Proteins near integrin-linked kinase (ILK) in mouse pancreatic fibroblasts, mapped by BioID

Mouse im-PSC-C2 pancreatic fibroblasts expressed integrin-linked kinase (ILK) fused to the biotin ligase BirA*. Cells were allowed to form integrin adhesions on plastic and then given biotin so that neighbouring proteins became biotinylated. These were purified on streptavidin and compared with pull-downs from cells expressing BirA* alone. ILK is a pseudokinase scaffold that forms the ILK–PINCH–parvin complex, linking integrins to actin.

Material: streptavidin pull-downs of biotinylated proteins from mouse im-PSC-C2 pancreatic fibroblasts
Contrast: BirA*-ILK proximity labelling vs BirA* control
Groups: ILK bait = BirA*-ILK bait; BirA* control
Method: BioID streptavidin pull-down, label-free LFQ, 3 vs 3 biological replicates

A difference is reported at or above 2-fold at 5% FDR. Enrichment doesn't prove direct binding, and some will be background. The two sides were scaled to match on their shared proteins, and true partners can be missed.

Of 395 proteins tested, 56 were enriched.

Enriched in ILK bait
Tns3, Tensin-3 | 170x, 3/3 agree
Nudc, Nuclear migration protein nudC | 93x, 3/3 agree
Peak1, Inactive tyrosine-protein kinase PEAK1 | 13x, 3/3 agree
Tcp1, T-complex protein 1 subunit alpha | 12x, 3/3 agree
Kank2, KN motif and ankyrin repeat domain-containing protein 2 | 9x, 3/3 agree
Limd1, LIM domain-containing protein 1 | 5.9x, 3/3 agree
Raph1, Ras association (RalGDS/AF-6) and pleckstrin homology domains 1 | 5.7x, 3/3 agree
Hsp90ab1, Heat shock protein HSP 90-beta | 5.4x, 3/3 agree
Lpp, Lipoma-preferred partner homolog | 5.2x, 3/3 agree
Tln1, Talin-1 | 5x, 3/3 agree
Stip1, Stress-induced-phosphoprotein 1 | 4.8x, 3/3 agree
Zyx, Zyxin | 4.7x, 3/3 agree
Dnajc7, DnaJ homolog subfamily C member 7 | 4.5x, 3/3 agree
Sipa1, Signal-induced proliferation-associated protein 1 | 3.5x, 3/3 agree
Erc1, ELKS/Rab6-interacting/CAST family member 1 | 3.4x, 3/3 agree
Crk, Adapter molecule crk | 3.3x, 3/3 agree
Micall2, MICAL-like protein 2 | 3x, 3/3 agree
Ccdc88a, Girdin | 3x, 3/3 agree
Dsp, Desmoplakin | 2.9x, 2/2 agree
Cct8, T-complex protein 1 subunit theta | 2.6x, 3/3 agree
Pak2, Serine/threonine-protein kinase PAK 2 | 2.5x, 3/3 agree
Cttn, Src substrate cortactin | 2.5x, 3/3 agree
Sh3kbp1, SH3 domain-containing kinase-binding protein 1 | 2.3x, 3/3 agree
Haus6, HAUS augmin-like complex, subunit 6 | 2.2x, 3/3 agree
Clint1, Clathrin interactor 1 | 2.2x, 3/3 agree
Cyld, Ubiquitin carboxyl-terminal hydrolase CYLD | 2.1x, 3/3 agree
Phactr4, Phosphatase and actin regulator 4 | 2.1x, 3/3 agree
Wipi2, WD repeat domain phosphoinositide-interacting protein 2 | 2.1x, 3/3 agree

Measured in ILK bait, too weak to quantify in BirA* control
ILK, Scaffold protein ILK | 3/3 replicates
Fermt2, Fermitin family homolog 2 | 3/3 replicates
Parva, Alpha-parvin | 3/3 replicates
Pxn, Paxillin | 3/3 replicates
Lims1, LIM and senescent cell antigen-like-containing domain protein 1 | 3/3 replicates
Ptk2, Focal adhesion kinase 1 | 3/3 replicates
Tns1, Tensin-1 | 3/3 replicates
Rsu1, Ras suppressor protein 1 | 3/3 replicates
Cdc37, Hsp90 co-chaperone Cdc37 | 3/3 replicates
Phldb1, Pleckstrin homology-like domain family B member 1 | 3/3 replicates
Sugt1, Protein SGT1 homolog | 3/3 replicates
Rpap3, RNA polymerase II-associated protein 3 | 3/3 replicates
Parvb, Beta-parvin | 3/3 replicates
Cacybp, Calcyclin-binding protein | 3/3 replicates
Arhgap22, Rho GTPase-activating protein 22 | 3/3 replicates
Ptpn12, Tyrosine-protein phosphatase non-receptor type 12 | 3/3 replicates
Zdhhc8, Palmitoyltransferase ZDHHC8 | 3/3 replicates
Ppfibp1, Liprin-beta-1 | 3/3 replicates
Nudcd2, NudC domain-containing protein 2 | 3/3 replicates
Usp6nl, USP6 N-terminal-like protein | 3/3 replicates
Nudcd3, NudC domain-containing protein 3 | 3/3 replicates
Arhgap31, Rho GTPase-activating protein 31 | 3/3 replicates
Filip1l, Filamin A-interacting protein 1-like | 3/3 replicates
Coro1c, Coronin-1C | 3/3 replicates
Elp4, Elongator complex protein 4 | 3/3 replicates
Ppfia1, Ppfia1 protein | 3/3 replicates
Fkbp5, Peptidyl-prolyl cis-trans isomerase FKBP5 | 3/3 replicates
Git1, ARF GTPase-activating protein GIT1 | 3/3 replicates

ILK, PINCH-1 (Lims1), α- and β-parvin, RSU1 and kindlin-2 are detected only with the bait, reproducing the core ILK–PINCH–parvin complex and its partners. Several chaperones and co-chaperones (HSP90-beta, CDC37, STIP1, CCT subunits, NudC, SGT1) are also enriched, which may reflect folding of the bait fusion protein as much as adhesion biology.